**CDIPT CDP-diacylglycerol--inositol 3-phosphatidyltransferase, Homo sapiens (entries 1 to 203 of 609)**

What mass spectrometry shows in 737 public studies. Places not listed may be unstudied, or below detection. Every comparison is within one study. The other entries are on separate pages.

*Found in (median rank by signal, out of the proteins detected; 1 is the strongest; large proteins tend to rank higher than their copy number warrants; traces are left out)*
- jejunal enteroids	#440 of 6700 (1 study)
- NCI-H660 cells	#730 of 9500 (1 study)
- jejunal mucosa	#630 of 6400 (1 study)
- temporal artery	#540 of 4200 (1 study)
- jejunal enterocytes	#680 of 6200 (1 study)
- iPSC-derived dopaminergic neurons	#930 of 8800 (1 study)
- hepatic stellate cells	#900 of 6400 (1 study)
- gingival fibroblasts (Homo sapiens with Human alphaherpesvirus 1)	#830 of 5200 (1 study)
- U-87 MG cells	#1000 of 7400 (3 studies, 790 to 4000)
- iPSC-derived endothelial cells	#980 of 6700 (1 study)
- IMR-90 cells	#1100 of 7500 (1 study)
- fibroblasts	#900 of 4700 (3 studies, 810 to 1100)
- MFM223 and MDA-MB-231 cells	#1100 of 6900 (1 study)
- occipital artery	#870 of 4200 (1 study)
- right atrial appendage	#910 of 3900 (1 study)
- skin tumor	#1200 of 6500 (1 study)
- dentate gyrus	#1000 of 4900 (1 study)
- thoracic aorta	#1200 of 6800 (1 study)
- iPSC-derived midbrain dopaminergic neurons	#1300 of 6800 (2 studies, 740 to 1800)
- LX-2 cells	#1300 of 7300 (2 studies, 800 to 1800)
- dermal fibroblasts	#1200 of 5700 (7 studies, 530 to 2500)
- KM12C cells	#1300 of 6800 (1 study)
- kidney organoids	#1000 of 4200 (1 study)
- ovary	#980 of 3600 (2 studies, 680 to 1300)
- KM12SM cells	#1300 of 6700 (1 study)
- CD4+ CAR-T cells	#1200 of 5100 (1 study)
- SK-MEL-2 cells	#1300 of 6600 (1 study)
- trophectoderm-like cells	#1600 of 8600 (1 study)
- prostate cancer organoids	#1500 of 7100 (1 study)
- BE(2)-C cells	#1500 of 7400 (1 study)
- adipocytes	#1100 of 3700 (2 studies, 530 to 1600)
- 3D bone model	#1000 of 3300 (1 study)
- NCI-H2030 cells	#1300 of 5600 (2 studies, 1200 to 1500)
- AGS cells	#1300 of 5300 (3 studies, 840 to 3000)
- pancreatic islets	#1400 of 5800 (2 studies, 920 to 1800)
- glioblastoma	#1600 of 8300 (2 studies, 1300 to 2000)
- anterior lens capsule	#1300 of 5500 (1 study)
- skin organoid epidermis	#1600 of 7100 (1 study)
- breast	#1600 of 7300 (1 study)
- valve interstitial cells	#1600 of 7600 (1 study)
- HaCaT cells	#1700 of 8400 (3 studies, 320 to 4100)
- cardiac microtissue	#1100 of 3300 (1 study)
- articular chondrocytes	#1600 of 7200 (1 study)
- lung	#1800 of 8800 (3 studies, 1100 to 3300)
- iPSC-derived cardioids	#1300 of 4600 (1 study)
- esophagus	#1200 of 3800 (2 studies, 890 to 1500)
- exocrine pancreas	#1500 of 5800 (2 studies, 1400 to 1600)
- hepatocyte-like cells	#1100 of 3300 (1 study)
- MCF-7 cells	#1600 of 6400 (21 studies, middle half 1100 to 3100)
- interventricular septum	#1400 of 5400 (1 study)
- endothelial colony forming cells	#1800 of 8300 (1 study)
- liver metastasis	#1700 of 7000 (1 study)
- HEK293 Flp-In cells	#1800 of 8400 (1 study)
- chronic lymphocytic leukemia cells	#1200 of 3800 (3 studies, 590 to 2100)
- patient-derived tumoroids	#1600 of 6600 (1 study)
- BT-549 cells	#1500 of 5200 (2 studies, 1300 to 1700)
- diffuse intrinsic pontine glioma cells	#1300 of 3800 (1 study)
- pheochromocytoma cells	#1300 of 3600 (1 study)
- blood	#1200 of 3400 (1 study)
- temporal cortex	#1500 of 4800 (2 studies, 1400 to 1600)
- brainstem	#1400 of 4000 (1 study)
- myocardium	#1100 of 2800 (1 study)
- OVCAR-8 cells	#1700 of 6000 (1 study)
- amniotic fluid cells	#1100 of 2700 (1 study)
- LPS141 cells	#1800 of 6600 (1 study)
- HT-29 cells	#2000 of 8300 (4 studies, 850 to 2300)
- cardiac endothelial cells	#2000 of 8400 (1 study)
- liver sinusoidal endothelial cells	#1800 of 6800 (1 study)
- bone marrow mesenchymal stromal cells	#1500 of 4800 (2 studies, 540 to 2500)
- blood outgrowth endothelial cells	#2000 of 8300 (1 study)
- liver endothelial cells	#2000 of 8400 (1 study)
- CD8+ T cell clones	#1200 of 2800 (1 study)
- mesenchymal stem cells	#1200 of 3000 (2 studies, 470 to 2000)
- amnion	#1000 of 2100 (1 study)
- iPSC-derived neurons	#1900 of 6900 (5 studies, 900 to 5000)
- cerebellum	#1300 of 3500 (4 studies, 670 to 2100)
- peripheral blood mononuclear cells	#1700 of 5900 (2 studies, 790 to 2700)
- olfactory mucosa	#1300 of 3300 (1 study)
- placenta barrier model	#1900 of 7000 (1 study)
- glioblastoma primary cells	#1300 of 3200 (1 study)
- intermediate monocytes	#1500 of 4100 (1 study)
- mobilized peripheral blood CD34+ cells	#2100 of 8300 (1 study)
- meninges	#1100 of 2400 (1 study)
- aortic valve	#1400 of 3800 (1 study)
- heart left ventricle	#1700 of 5500 (3 studies, 1400 to 3200)
- iPSC-derived macrophages	#1700 of 5300 (3 studies, 530 to 3100)
- lung adenocarcinoma cells	#2000 of 7100 (2 studies, 1100 to 2800)
- perirhinal cortex	#1600 of 4900 (1 study)
- intestinal organoid monolayers (Homo sapiens with microbial community)	#1900 of 6300 (1 study)
- monocyte-derived macrophages	#1800 of 5700 (6 studies, 1400 to 3000)
- ABC-1 cells	#1400 of 3300 (1 study)
- iPSC-derived microglia	#1700 of 5000 (2 studies, 1300 to 2100)
- pluripotent stem cells	#1800 of 5600 (1 study)
- leukemic stem/progenitor cells	#2100 of 7800 (1 study)
- CD4+ T cells	#2100 of 7700 (2 studies, 1100 to 3000)
- cultured cancer cells	#2200 of 8300 (1 study)
- LGG275 astrocytoma cells	#1700 of 5300 (1 study)
- HFF-1 cells	#1700 of 5400 (3 studies, 1300 to 2900)
- kidney	#1600 of 4500 (3 studies, 1000 to 3200)
- mitral valve	#1300 of 3000 (1 study)
- iPSC-derived cardiomyocytes	#1900 of 6300 (4 studies, 1100 to 2400)
- synovial fibroblasts	#1900 of 6000 (1 study)
- lung tumor	#2000 of 6800 (2 studies, 980 to 3000)
- SK-N-BE(2) cells	#2000 of 6600 (2 studies, 1400 to 2500)
- HT-1080 cells	#2200 of 8200 (3 studies, 2200 to 4600)
- brain	#1700 of 5100 (3 studies, 770 to 2900)
- NCI-H292 cells	#1900 of 6000 (1 study)
- LS174T cells	#1900 of 6000 (1 study)
- AML cells	#1900 of 6000 (3 studies, 1700 to 2900)
- MV4-11 cells	#2100 of 7400 (3 studies, 1300 to 3700)
- metastatic pancreatic ductal adenocarcinoma tumor	#2100 of 7000 (1 study)
- left ventricle	#1800 of 5300 (4 studies, 1600 to 3800)
- HEK293 cells	#2100 of 7000 (31 studies, middle half 1300 to 2900)
- ovarian tumor	#2200 of 7300 (3 studies, 1700 to 3200)
- AC16 cells	#2000 of 6500 (2 studies, 1500 to 2600)
- head and neck squamous cell carcinoma tumor	#2400 of 9200 (1 study)
- thyroid gland	#1600 of 4100 (2 studies, 1100 to 2100)
- adrenal gland	#2100 of 6900 (2 studies, 1600 to 2600)
- brain organoids (Homo sapiens with Oropouche virus)	#1800 of 5200 (1 study)
- Purkinje cells	#1500 of 3400 (1 study)
- KURAMOCHI cells	#1800 of 5100 (1 study)
- skin fibroblasts	#1600 of 4100 (5 studies, 820 to 2700)
- coronary artery smooth muscle cells	#1500 of 3600 (2 studies, 1300 to 1800)
- umbilical vein endothelial cells	#2000 of 5900 (3 studies, 1400 to 3200)
- femoral artery	#1600 of 3600 (1 study)
- left ventricle myocardium	#1400 of 2700 (2 studies, 1200 to 1500)
- macrophages	#1600 of 3600 (2 studies, 760 to 2400)
- primary hepatocytes	#1900 of 5400 (2 studies, 1700 to 2200)
- cerebral organoids	#2200 of 6800 (5 studies, 2000 to 5400)
- hippocampus	#1900 of 5300 (1 study)
- BLM cells	#2300 of 7700 (1 study)
- nasal mucosa	#1700 of 4000 (1 study)
- medulloblastoma	#2300 of 7700 (2 studies, 2000 to 2700)
- WI-38 cells	#1300 of 2500 (1 study)
- HUVEC	#2300 of 7300 (4 studies, 1400 to 2700)
- visceral adipose tissue	#1300 of 2300 (1 study)
- bile duct	#1800 of 4600 (1 study)
- induced neurons	#2200 of 6400 (5 studies, 1100 to 4100)
- entorhinal cortex	#1900 of 4800 (1 study)
- Calu-3 cells	#2300 of 7400 (2 studies, 2100 to 2500)
- T-REx-293 cells	#2300 of 7100 (2 studies, 1700 to 2800)
- CA1 region of hippocampus	#2000 of 5300 (1 study)
- monocytes (Homo sapiens with Zika virus)	#1400 of 2800 (1 study)
- aortic endothelial cells	#2500 of 8600 (1 study)
- colorectal cancer organoids	#2200 of 6400 (1 study)
- adrenal medulla	#1400 of 2400 (1 study)
- monocytes	#1500 of 2800 (1 study)
- MCF10A cells	#2300 of 6800 (6 studies, 1200 to 3700)
- iPSC-derived astrocytes	#2300 of 6800 (4 studies, 1300 to 3100)
- PC-3 cells	#2200 of 6400 (9 studies, middle half 2000 to 2600)
- hepatic progenitor cells	#1600 of 3400 (1 study)
- dermis	#1400 of 2500 (2 studies, 1100 to 1600)
- MRC-5 cells	#2100 of 5900 (1 study)
- paraganglioma	#1600 of 3500 (1 study)
- AML blasts	#2100 of 5800 (2 studies, 1200 to 3000)
- heart	#1800 of 4200 (3 studies, 1800 to 1900)
- HEK293T cells	#2200 of 6300 (24 studies, middle half 1600 to 3000)
- pancreas	#1700 of 3600 (4 studies, 1600 to 2300)
- blood neutrophils	#1800 of 3900 (8 studies, middle half 1300 to 1900)
- A431 cells	#2200 of 6200 (2 studies, 2000 to 2400)
- HepaRG cells	#1300 of 2300 (2 studies, 1300 to 1400)
- lung endothelial cells	#2600 of 8500 (1 study)
- hepatocytes	#1800 of 4100 (5 studies, 970 to 2100)
- MRC-5 cells (Homo sapiens with Simian adenovirus Y25 with Severe acute respiratory syndrome coronavirus 2)	#2200 of 5900 (1 study)
- craniopharyngioma	#1700 of 3600 (1 study)
- THP-1 macrophages	#2100 of 5500 (5 studies, 1300 to 3000)
- LUHMES cells	#1900 of 4700 (2 studies, 1600 to 2200)
- HepG2 cells	#2500 of 7700 (13 studies, middle half 2100 to 3100)
- exocrine pancreas parenchyma	#2200 of 5900 (1 study)
- neural stem cells	#2600 of 8400 (2 studies, 2200 to 3000)
- subcutaneous adipose tissue	#1800 of 3900 (2 studies, 1400 to 2200)
- differentiated neural progenitor cells	#2200 of 5900 (1 study)
- NCI-H1975 cells	#2100 of 5500 (2 studies)
- liver spheroids	#2200 of 5900 (1 study)
- Capan-2 cells	#2000 of 4900 (1 study)
- white matter	#1700 of 3600 (1 study)
- Merkel cell carcinoma xenograft tumor (Homo sapiens with Mus musculus)	#3000 of 11000 (1 study)
- SK-MEL-147 cells	#2600 of 8000 (1 study)
- SW480 cells	#2400 of 6900 (5 studies, 1900 to 4200)
- cerebral cortex	#2100 of 5500 (3 studies, 2100 to 2200)
- CaOV3 cells	#2000 of 5000 (1 study)
- HFF-1 cells (Homo sapiens with Human betaherpesvirus 5)	#2000 of 5100 (1 study)
- LNCaP cells	#2300 of 6600 (3 studies, 1900 to 3600)
- breast tumor	#2000 of 4600 (5 studies, 1000 to 3800)
- A549 cells	#2500 of 7300 (17 studies, middle half 1900 to 3600)
- kidney endothelial cells	#2700 of 8500 (1 study)
- neutrophils	#1600 of 3200 (3 studies, 1400 to 1900)
- soleus muscle	#1700 of 3600 (1 study)
- Calu-3 cells (Homo sapiens with Severe acute respiratory syndrome coronavirus 2)	#2500 of 7400 (4 studies, 1100 to 4800)
- urinary bladder	#2000 of 4600 (1 study)
- placental villi	#1700 of 3200 (1 study)
- small airway	#1500 of 2600 (1 study)
- cholangiocytes	#2600 of 7500 (1 study)
- medulloblastoma tumor	#2700 of 8300 (1 study)
- HAP1 cells	#2600 of 7800 (4 studies, 2000 to 3300)
- platelets	#1800 of 3500 (3 studies, 1300 to 1800)
- infected red blood cells (Plasmodium falciparum with Homo sapiens)	#1300 of 1900 (1 study)
- brain endothelial cells	#2700 of 8500 (1 study)
- colon	#2000 of 4400 (3 studies, 1900 to 2900)
- HepAD38 cells	#2000 of 4400 (1 study)
- OE33 cells	#2000 of 4600 (2 studies, 1800 to 2200)
- T47D cells	#2100 of 4700 (4 studies, 1800 to 2400)
- trigeminal ganglion	#1400 of 2300 (1 study)